== Homo sapiens SF1 – Splicing factor 1 [Q15637] (entries 1 to 244 of 979) ==

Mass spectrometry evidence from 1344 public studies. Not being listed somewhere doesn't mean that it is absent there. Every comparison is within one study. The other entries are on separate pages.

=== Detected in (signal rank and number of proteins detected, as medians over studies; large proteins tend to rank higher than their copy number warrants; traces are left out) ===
- iPSC-derived endothelial cells	no. 300 of 6700 (1 study)
- A375R cells	no. 300 of 5600 (1 study)
- MD55A3 cells	no. 360 of 7700 (1 study)
- NBL-S cells	no. 260 of 3900 (1 study)
- diffuse intrinsic pontine glioma cells	no. 210 of 2600 (1 study)
- HSC-6 cells	no. 240 of 3200 (1 study)
- chorionic villus	no. 110 of 680 (1 study)
- VL-17A cells	no. 340 of 6100 (1 study)
- SCC-25 cells	no. 250 of 3300 (1 study)
- NLF cells	no. 270 of 3600 (1 study)
- HEK293 Flp-In cells	no. 420 of 8400 (1 study)
- Flp-In 293 cells	no. 400 of 7700 (1 study)
- trophectoderm-like cells	no. 450 of 8600 (1 study)
- B-ALL cells	no. 220 of 1800 (1 study)
- iPSC-derived neural stem cells	no. 200 of 1500 (1 study)
- BeWo b30 cells	no. 330 of 4000 (1 study)
- spleen	no. 300 of 3200 (1 study)
- H1299 cells	no. 450 of 7300 (3 studies, 450 to 2400)
- MelJuSo cells	no. 380 of 5000 (2 studies, 340 to 420)
- pancreatic cancer cells	no. 420 of 6300 (3 studies, 100 to 770)
- HMC3 cells	no. 480 of 8100 (2 studies, 370 to 600)
- VCaP cells	no. 430 of 6300 (2 studies, 340 to 520)
- CD34+ hematopoietic stem/progenitor cells	no. 450 of 7000 (1 study)
- urothelial cells (Homo sapiens with BK polyomavirus)	no. 480 of 7500 (1 study)
- OCI-Ly1 cells	no. 500 of 7900 (1 study)
- neurons	no. 430 of 5800 (1 study)
- Merkel cell carcinoma xenograft tumor (Homo sapiens with Mus musculus)	no. 590 of 11000 (1 study)
- QBI-293 cells	no. 490 of 7000 (1 study)
- double-positive cells	no. 440 of 5800 (1 study)
- urothelial cells	no. 510 of 7500 (1 study)
- EGI-1 cells	no. 460 of 5800 (1 study)
- Flp-In T-REx 293 cells	no. 570 of 8300 (1 study)
- neuroblastoma cells	no. 250 of 1600 (3 studies, 64 to 870)
- medulloblastoma	no. 560 of 7700 (2 studies, 380 to 730)
- pluripotent stem cells	no. 480 of 5600 (1 study)
- MCF7-TR cells	no. 230 of 1300 (1 study)
- H9 embryonic stem cells	no. 440 of 4600 (1 study)
- MDA-MB-435 cells	no. 300 of 2000 (1 study)
- acute myeloid leukemia cells	no. 430 of 4300 (1 study)
- LM3 cells	no. 480 of 5300 (1 study)
- ventricular zone	no. 340 of 2600 (1 study)
- renal proximal tubular epithelial cells	no. 590 of 7500 (1 study)
- TEX cells	no. 560 of 6800 (1 study)
- HEK293T cells (Homo sapiens with Human immunodeficiency virus 1)	no. 190 of 800 (1 study)
- neural progenitor cells	no. 520 of 5700 (5 studies, 330 to 760)
- LP-1 cells	no. 630 of 8100 (1 study)
- EBC-1 cells	no. 500 of 5000 (2 studies, 250 to 740)
- renal proximal tubular epithelial cells (Homo sapiens with BK polyomavirus)	no. 610 of 7500 (1 study)
- prostate cancer cells	no. 600 of 7100 (3 studies, 200 to 980)
- conventional CD4+ T cells	no. 390 of 3000 (1 study)
- HAP1 cells	no. 600 of 7000 (12 studies, middle half 540 to 860)
- JJN-3 cells	no. 660 of 8400 (1 study)
- HEK293A cells	no. 480 of 4400 (1 study)
- SK-N-BE(2) cells	no. 590 of 6600 (2 studies, 570 to 610)
- peripheral blood AML blasts	no. 540 of 5500 (1 study)
- imBMEP-A cells	no. 430 of 3500 (1 study)
- RC-K8 cells	no. 640 of 7800 (1 study)
- A2780 cells	no. 570 of 6100 (4 studies, 130 to 820)
- MV4-11 cells	no. 600 of 6700 (5 studies, 430 to 980)
- BxPC-3 cells	no. 420 of 3300 (3 studies, 420 to 720)
- Huh1 cells	no. 560 of 5900 (2 studies, 500 to 620)
- neural stem cells	no. 670 of 8400 (2 studies, 660 to 680)
- umbilical cord blood	no. 340 of 2200 (1 study)
- A549-ACE2 cells (Homo sapiens with Severe acute respiratory syndrome-related coronavirus)	no. 560 of 5700 (1 study)
- LS180 cells	no. 790 of 11000 (1 study)
- A431/CCKBR cells	no. 450 of 3500 (1 study)
- AC16 cells	no. 620 of 6500 (2 studies, 550 to 680)
- HEK293T cells (Homo sapiens with Human immunodeficiency virus 2)	no. 220 of 820 (1 study)
- regulatory T cells	no. 430 of 3100 (1 study)
- 92-1 cells	no. 420 of 2900 (1 study)
- ERα-CALUX cells	no. 540 of 4700 (1 study)
- HMy2.C1R cells	no. 690 of 7700 (1 study)
- pericytes (Homo sapiens with Human immunodeficiency virus 1 with Severe acute respiratory syndrome coronavirus 2)	no. 630 of 6500 (1 study)
- hESC-derived organoids	no. 670 of 7200 (1 study)
- SEM cells	no. 720 of 8100 (1 study)
- HT-29 cells	no. 670 of 7100 (6 studies, 590 to 1000)
- A375 cells	no. 600 of 5600 (14 studies, middle half 490 to 740)
- mammary epithelial and breast cancer cell lines	no. 520 of 4300 (1 study)
- induced pluripotent stem cells	no. 670 of 7000 (20 studies, middle half 600 to 930)
- peripheral blood leukemia cells	no. 600 of 5600 (3 studies, 530 to 820)
- HCT-15 cells	no. 620 of 5900 (2 studies, 200 to 1000)
- dorsolateral prefrontal cortex	no. 430 of 2800 (1 study)
- SCC13 cells	no. 540 of 4400 (1 study)
- PANC-1 and stellate cell co-culture	no. 380 of 2200 (1 study)
- H1975 cells	no. 450 of 3000 (1 study)
- MDA-MB-436 cells	no. 330 of 1600 (1 study)
- Huh7 xenograft tumor (Homo sapiens with Mus musculus)	no. 540 of 4400 (1 study)
- cortical plate	no. 420 of 2600 (1 study)
- OPM-2 cells	no. 740 of 8100 (1 study)
- naive T cells	no. 600 of 5400 (1 study)
- NT2 cells	no. 640 of 6100 (2 studies, 280 to 1000)
- testicular peritubular cells	no. 420 of 2600 (2 studies, 270 to 560)
- KBM-7 cells	no. 720 of 7500 (1 study)
- iPSC-derived retinal pigment epithelium	no. 720 of 7600 (1 study)
- JeKo-1 cells	no. 620 of 5500 (1 study)
- THP-1 cells (Homo sapiens with Semliki Forest virus)	no. 580 of 4900 (1 study)
- medulloblastoma tumor	no. 760 of 8300 (1 study)
- T-ALL cells	no. 570 of 4800 (2 studies, 380 to 770)
- hematopoietic stem cells	no. 490 of 3500 (1 study)
- NCI-H929 cells	no. 770 of 8500 (1 study)
- PSN1 cells	no. 790 of 8900 (1 study)
- hTERT-BJ-5ta fibroblasts	no. 410 of 2300 (1 study)
- 1321N1 cells	no. 880 of 11000 (1 study)
- DAOY cells	no. 650 of 5900 (2 studies, 550 to 760)
- thymus	no. 470 of 3100 (1 study)
- Expi293F cells	no. 500 of 3400 (1 study)
- OE33 cells	no. 580 of 4600 (2 studies, 340 to 830)
- Ewing sarcoma cells	no. 740 of 7300 (1 study)
- MOLT-4 cells	no. 650 of 5600 (2 studies, 590 to 710)
- D283 Med cells	no. 850 of 9600 (1 study)
- colon cancer cells	no. 680 of 6100 (1 study)
- SK-N-BE(2) cells (Homo sapiens with Human alphaherpesvirus 3)	no. 660 of 5600 (1 study)
- OCI cells	no. 470 of 2900 (1 study)
- pancreatic cancer cell lines	no. 520 of 3500 (1 study)
- BT-474 cells	no. 670 of 5800 (4 studies, 540 to 880)
- HCT116 cells	no. 630 of 5100 (34 studies, middle half 530 to 810)
- ES-2 cells	no. 620 of 4800 (1 study)
- JHOC-5 cells	no. 740 of 6900 (2 studies, 660 to 810)
- embryonic stem cells	no. 760 of 7200 (5 studies, 500 to 1700)
- Calu-3 cells	no. 770 of 7400 (2 studies, 540 to 1000)
- HEK293T cells	no. 620 of 4700 (50 studies, middle half 510 to 900)
- low-grade serous ovarian carcinoma cell lines	no. 660 of 5500 (1 study)
- RPMI-8226 cells	no. 710 of 6200 (2 studies, 650 to 760)
- AML blasts	no. 690 of 5800 (2 studies, 600 to 770)
- memory T cells	no. 670 of 5500 (1 study)
- iPSC-derived neural stem cells (Homo sapiens with Dengue virus)	no. 350 of 1500 (1 study)
- head and neck squamous cell carcinoma tumor	no. 870 of 9200 (1 study)
- RD cells	no. 810 of 7700 (2 studies, 620 to 990)
- gastric cancer cell lines	no. 800 of 7500 (1 study)
- CD3+ T cells	no. 510 of 3100 (1 study)
- NALM-6 cells	no. 840 of 8100 (1 study)
- pericytes (Homo sapiens with Severe acute respiratory syndrome coronavirus 2)	no. 750 of 6500 (1 study)
- K562 cells	no. 720 of 5900 (23 studies, middle half 550 to 1000)
- stem cell-derived cerebral organoids	no. 700 of 5600 (1 study)
- QH cells	no. 560 of 3500 (1 study)
- KG-1a cells	no. 730 of 6000 (1 study)
- ovarian tumor	no. 810 of 7300 (3 studies, 800 to 1000)
- IGROV1 cells	no. 680 of 5200 (1 study)
- chronic lymphocytic leukemia cells	no. 590 of 3800 (3 studies, 270 to 1000)
- Ewing sarcoma xenograft tumors (Homo sapiens with Mus musculus)	no. 710 of 5600 (1 study)
- DKFZ-BT40 cells	no. 720 of 5600 (1 study)
- KYSE-270 cells	no. 870 of 8300 (1 study)
- IMR-32 cells	no. 540 of 3200 (1 study)
- BJ-5ta cells	no. 780 of 6400 (1 study)
- induced hepatocytes	no. 740 of 5900 (1 study)
- embryoid bodies	no. 830 of 7200 (1 study)
- AMO-1 cells	no. 620 of 3900 (2 studies, 600 to 640)
- LN-18 cells	no. 470 of 2300 (1 study)
- epithelial cells	no. 530 of 2900 (1 study)
- CD34+ bone marrow cells	no. 640 of 4100 (1 study)
- breast cell lines	no. 480 of 2300 (1 study)
- H1944 cells	no. 520 of 2700 (1 study)
- C-28/I2 cells	no. 620 of 3800 (1 study)
- H441 cells	no. 870 of 7600 (3 studies, 700 to 1800)
- choroid plexus organoids	no. 800 of 6300 (1 study)
- NCI-H23 cells	no. 740 of 5400 (2 studies, 690 to 790)
- SW620 cells	no. 720 of 5000 (6 studies, 440 to 1800)
- A549-ACE2 cells (Homo sapiens with Severe acute respiratory syndrome coronavirus 2)	no. 760 of 5700 (3 studies, 560 to 1100)
- MDA-MB-231-LM2 cells	no. 760 of 5600 (1 study)
- OVCAR-8 cells	no. 790 of 6000 (3 studies, 780 to 1400)
- DLD-1 cells	no. 630 of 3800 (9 studies, middle half 550 to 990)
- OCI-AML3 cells	no. 720 of 5100 (2 studies, 630 to 820)
- OMM2.3 cells	no. 590 of 3300 (1 study)
- A549 cells	no. 800 of 6200 (31 studies, middle half 620 to 1200)
- OCI-AML2 cells	no. 800 of 6100 (1 study)
- SH-SY5Y cells	no. 860 of 7100 (16 studies, middle half 550 to 1100)
- T-REx-293 cells	no. 860 of 7100 (2 studies, 680 to 1000)
- A549-ACE2 cells	no. 770 of 5700 (3 studies, 590 to 1200)
- cultured cancer cells	no. 940 of 8300 (1 study)
- naive pluripotent stem cells	no. 670 of 4300 (1 study)
- A549 cells (Homo sapiens with Simian adenovirus Y25 with Severe acute respiratory syndrome coronavirus 2)	no. 820 of 6400 (1 study)
- SW480 cells	no. 830 of 6500 (9 studies, middle half 690 to 1500)
- PNT1A cells	no. 750 of 5300 (1 study)
- Calu-3 cells (Homo sapiens with Severe acute respiratory syndrome coronavirus 2)	no. 890 of 7400 (4 studies, 480 to 1500)
- RS4;11 cells	no. 790 of 5800 (1 study)
- endothelial colony forming cells	no. 950 of 8300 (1 study)
- AC16 cells (Homo sapiens with Severe acute respiratory syndrome coronavirus 2)	no. 690 of 4400 (1 study)
- CD8+ CAR-T cells	no. 830 of 6400 (1 study)
- OCI-AML5 cells	no. 800 of 5900 (1 study)
- articular chondrocytes	no. 890 of 7200 (1 study)
- HPB-ALL cells	no. 600 of 3200 (1 study)
- SQ20B cells	no. 600 of 3200 (1 study)
- synovial fibroblasts	no. 670 of 4100 (2 studies, 240 to 1100)
- brain endothelial cells	no. 970 of 8500 (1 study)
- kidney endothelial cells	no. 970 of 8500 (1 study)
- Jurkat cells	no. 790 of 5600 (19 studies, middle half 540 to 1100)
- SU.86.86 cells	no. 940 of 7900 (1 study)
- giant cell tumor of bone cells	no. 890 of 7000 (1 study)
- peripheral blood leukocytes	no. 680 of 4100 (1 study)
- Panc-1 cells	no. 800 of 5600 (8 studies, middle half 730 to 1000)
- U1 cells (Homo sapiens with Human immunodeficiency virus 1)	no. 860 of 6400 (1 study)
- OVCAR-3 cells	no. 930 of 7300 (3 studies, 370 to 1100)
- P12-ICHIKAWA cells	no. 620 of 3300 (1 study)
- 293T cells	no. 800 of 5400 (2 studies, 540 to 1100)
- liver sinusoidal endothelial cells	no. 900 of 6800 (1 study)
- SET-2 cells	no. 840 of 5900 (1 study)
- osteosarcoma cells	no. 910 of 7100 (1 study)
- SK-N-BE(2)-C cells	no. 750 of 4700 (1 study)
- luminal progenitor cells	no. 840 of 5800 (1 study)
- MIA PaCa-2 cells	no. 780 of 5100 (13 studies, middle half 700 to 960)
- Mono-Mac-6 cells	no. 850 of 6000 (1 study)
- 1411H cells	no. 500 of 2100 (1 study)
- NIH:OVCAR-3 cells	no. 770 of 4900 (1 study)
- iPSC-derived neurons	no. 910 of 6800 (6 studies, 290 to 1600)
- JSQ-3 cells	no. 630 of 3300 (1 study)
- lung endothelial cells	no. 1000 of 8500 (1 study)
- oral squamous cell carcinoma tissue	no. 460 of 1700 (1 study)
- A549 cells (Homo sapiens with Human adenovirus C serotype 5)	no. 840 of 5600 (1 study)
- OECM-1 cells	no. 910 of 6700 (1 study)
- DKFZ-BT66 cells	no. 850 of 5700 (1 study)
- BE(2)-C cells	no. 830 of 5400 (2 studies, 770 to 880)
- induced regulatory T cells	no. 660 of 3500 (1 study)
- HUVEC-CS cells	no. 860 of 5900 (1 study)
- HEK293 cells	no. 830 of 5400 (53 studies, middle half 560 to 1000)
- Ramos cells	no. 760 of 4500 (5 studies, 280 to 800)
- 1BR3-hTERT cells	no. 970 of 7400 (1 study)
- Huh7 cells	no. 910 of 6500 (14 studies, middle half 530 to 1200)
- ALL-SIL cells	no. 650 of 3300 (1 study)
- neural stem cell spheroids	no. 580 of 2600 (1 study)
- SW48 cells	no. 660 of 3400 (1 study)
- melanoma tumor	no. 590 of 2700 (1 study)
- HK-2 cells	no. 770 of 4600 (2 studies, 740 to 800)
- fibroblasts (Homo sapiens with Human betaherpesvirus 5)	no. 940 of 6900 (1 study)
- HEL92.1.7 cells	no. 870 of 5800 (1 study)
- naive B cells	no. 660 of 3300 (2 studies, 600 to 720)
- 293T cells (Homo sapiens with Severe acute respiratory syndrome coronavirus 2)	no. 1000 of 7600 (1 study)
- CCRF-CEM cells	no. 700 of 3600 (1 study)
- Caki-1 cells	no. 540 of 2200 (3 studies, 480 to 920)
- skin-derived mast cells	no. 740 of 4100 (1 study)
- CD8+ T cell clones	no. 620 of 2800 (1 study)
- dermal microvascular endothelial cells	no. 960 of 6700 (2 studies, 730 to 1200)
- SUM159PT cells	no. 880 of 5600 (6 studies, 320 to 1400)
- LOUCY cells	no. 710 of 3600 (1 study)
- THP-1 macrophages	no. 810 of 4800 (9 studies, middle half 680 to 1100)
- SK-MEL-28 cells	no. 980 of 7000 (2 studies, 810 to 1200)
- A431 cells	no. 920 of 6200 (4 studies, 360 to 1400)
- BT40 cells	no. 800 of 4600 (1 study)
- MM.1S cells	no. 890 of 5600 (8 studies, middle half 800 to 990)
- EOL-1 cells	no. 900 of 5900 (1 study)
- retinal pigment epithelium	no. 1000 of 7100 (1 study)
- iPSC-derived cardiomyocyte differentiation culture	no. 780 of 4400 (1 study)
- SIG-M5 cells	no. 900 of 5800 (1 study)
- LX-2 cells	no. 1000 of 7300 (2 studies, 870 to 1200)
- NT2-D1 cells	no. 830 of 4800 (1 study)